**Tryparedoxin (LMXM_08_29_1160) in Leishmania mexicana**

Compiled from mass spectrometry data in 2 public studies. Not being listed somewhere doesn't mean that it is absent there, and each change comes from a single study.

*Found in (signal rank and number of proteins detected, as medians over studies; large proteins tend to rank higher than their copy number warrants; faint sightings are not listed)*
• cultured cells	no. 260 of 500 (1 study)

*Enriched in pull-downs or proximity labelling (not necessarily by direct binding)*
• live Leishmania mexicana promastigotes, streptavidin pull-down after click-chemistry labelling; probe 1 pull-down vs DMSO no-probe control: 3.2-fold (n=2)
• live Leishmania mexicana promastigotes, streptavidin pull-down after click-chemistry labelling; probe 2 pull-down vs DMSO no-probe control: 5.4-fold (n=2)